# TIMM13, Mitochondrial import inner membrane translocase subunit in Gallus gallus

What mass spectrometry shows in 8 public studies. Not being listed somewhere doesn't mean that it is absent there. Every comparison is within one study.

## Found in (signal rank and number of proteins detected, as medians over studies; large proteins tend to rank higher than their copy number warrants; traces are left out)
liver; #590 of 5300 (1 study)
brain; #1200 of 6300 (1 study)
DT40 cells; #1300 of 5100 (2 studies, 700 to 1900)
midbrain; #1700 of 5800 (1 study)
breast muscle; #800 of 1300 (1 study)
chondrogenic micromass culture; #3000 of 5900 (1 study)
bursa of Fabricius (Gallus gallus with Reticuloendotheliosis virus); #3800 of 5600 (1 study)